# Phospholipids and BMP in human iPSC-derived microglia carrying GBA1 E326K

Microglia-like cells (iMG) were differentiated from human induced pluripotent stem cells carrying the Parkinson's disease risk variant E326K in GBA1 and compared with wild-type cells. GBA1 encodes glucocerebrosidase (GCase), a lysosomal enzyme that breaks down glucosylceramide and glucosylsphingosine. E326K lowers GCase activity in lysosomes by weakening its binding to LIMP2, the receptor that delivers it there. Lipids were profiled by targeted negative-mode LC-MS/MS.

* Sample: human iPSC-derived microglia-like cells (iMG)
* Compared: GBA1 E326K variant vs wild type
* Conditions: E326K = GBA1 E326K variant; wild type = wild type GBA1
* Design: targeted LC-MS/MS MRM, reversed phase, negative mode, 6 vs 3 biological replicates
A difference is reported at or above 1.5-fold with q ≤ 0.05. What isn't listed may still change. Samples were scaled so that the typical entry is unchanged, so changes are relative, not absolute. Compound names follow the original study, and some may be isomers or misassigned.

Of 55 compounds compared, 1 was higher and 4 lower in “E326K” than in “wild type”.

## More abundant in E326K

| name | factor |
| --- | --- |
| PE P-16:0/22:6 | 2.3× |

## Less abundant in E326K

| compound | factor |
| --- | --- |
| Hemi-BMP 18:1_18:1_18:1 | 4.1× |
| PS 18:1_18:1 | 2.5× |
| BMP 18:1_18:1 | 2.1× |
| PE P-18:0/18:1 | 2.1× |

Bis(monoacylglycero)phosphate (BMP) and hemi-BMP are lipids of late endosomes and lysosomes, and one of each (BMP 18:1_18:1 and hemi-BMP 18:1_18:1_18:1) falls here. A plasmalogen phosphatidylethanolamine, PE P-16:0/22:6, rises. Replicates are repeat cultures of cell lines, not separate donors.